Chlorocebus sabaeus PRAF2 (PRA1 family protein)

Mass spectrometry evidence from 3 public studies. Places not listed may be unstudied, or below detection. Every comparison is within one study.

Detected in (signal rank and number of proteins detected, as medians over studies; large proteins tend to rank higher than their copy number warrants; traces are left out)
COS-7 cells  no. 650 of 7900 (1 study)
Vero E6 cells (Chlorocebus sabaeus with Severe acute respiratory syndrome coronavirus 2)  no. 2500 of 5300 (2 studies, 1700 to 3400)
Vero E6 cells  no. 3500 of 6100 (1 study)